**REP2 – Partitioning protein REP2, Saccharomyces cerevisiae [P03872]**

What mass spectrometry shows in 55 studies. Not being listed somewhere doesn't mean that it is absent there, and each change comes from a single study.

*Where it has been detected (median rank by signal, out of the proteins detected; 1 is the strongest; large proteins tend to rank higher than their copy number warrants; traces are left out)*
* cultured cells — no. 1500 of 3500 (47 studies, middle half 1300 to 1800)
* meiotic cells — no. 1400 of 2600 (1 study)

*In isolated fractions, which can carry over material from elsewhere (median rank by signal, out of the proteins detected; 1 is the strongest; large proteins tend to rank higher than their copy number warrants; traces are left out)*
* cultured cells, nucleus — no. 720 of 3400 (2 studies, 520 to 930)
* cultured cells, 78,000 g pellet — no. 780 of 2800 (1 study)
* cultured cells, chromatin — no. 1100 of 4600 (1 study)
* cultured cells, insoluble fraction — no. 980 of 3300 (1 study)

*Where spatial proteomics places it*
* nucleus — yeast cells

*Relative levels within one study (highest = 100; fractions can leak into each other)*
* fractions of cultured cells: 78,000 g pellet 100, 24,000 g pellet 67, 12,000 g pellet 58, 6,000 g pellet 48, down to cytosol 24

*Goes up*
* 42 °C for 30 min vs 25 °C — Saccharomyces cerevisiae cultures (total lysate) — 1.6x (n=3)
* 42 °C for 60 min vs 25 °C, Hsf1-depleted Msn2/4-deleted cells — Saccharomyces cerevisiae cells — 3.4x (n=3)
* 37 °C for 60 min vs 25 °C, Hsf1-depleted Msn2/4-deleted cells — Saccharomyces cerevisiae cells — 4.2x (n=3)
* Hsf1 depletion with Msn2/Msn4 deletion vs wild type, at 37 °C for 60 min — Saccharomyces cerevisiae cells — 3.9x (n=3)
* 42 °C for 30 min vs 25 °C, Hsf1-depleted Msn2/4-deleted cells — Saccharomyces cerevisiae anchor-away strain cells — 2x (n=3)
* Hsf1 depletion with Msn2/Msn4 deletion vs control strain, at 37 °C for 30 min — Saccharomyces cerevisiae anchor-away strain cells — 2.4x (n=3)
* ubc4 deletion vs wild type — exponentially growing Saccharomyces cerevisiae W303 cells in YEPD medium at 25 °C — 2.5x (n=3)

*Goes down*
* tunicamycin (4 h) vs untreated — wild-type Saccharomyces cerevisiae cells grown in SCD medium — 2.1x (n=4)
* rpn4 deletion vs wild type, both untreated — wild-type Saccharomyces cerevisiae cells grown in SCD medium — 3.9x (n=4)
* tunicamycin (4 h) vs untreated, in rpn4 deletion cells — wild-type Saccharomyces cerevisiae cells grown in SCD medium — 1.9x (n=4)
* Zeocin vs untreated, in wild-type cells — chromatin fraction of alpha-factor G1-arrested Saccharomyces cerevisiae cells — 1.5x (n=3)
* desiccated and rehydrated soluble fraction vs total lysate — clarified lysate of Saccharomyces cerevisiae BY4742 cells from log-phase culture — 1.7x (n=3)
* PSD1 overexpression import stress vs no stress — whole-cell lysates of W303 yeast expressing V5-Pdr3 — 2.1x (n=3)

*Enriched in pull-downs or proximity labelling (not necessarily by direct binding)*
* Hsp78-GFP pull-down vs control pull-down — anti-GFP pull-downs from Saccharomyces cerevisiae cells grown in galactose medium — quantified only in WT Hsp78-GFP (n=4)

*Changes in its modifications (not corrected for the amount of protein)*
* S247 phosphorylation (P03872): 8 days of starvation vs exponential growth, both untreated — Saccharomyces cerevisiae cells grown in SD medium — quantified only in day 8 untreated (n=3)
* S252 phosphorylation (P03872): nitrogen starvation vs exponential growth, wild type — Saccharomyces cerevisiae wild-type cells grown in synthetic dextrose complete medium — 1.6x higher (n=6)
* T241 phosphorylation (P03872): 8 days of starvation vs exponential growth, both untreated — Saccharomyces cerevisiae cells grown in SD medium — quantified only in day 8 untreated (n=3)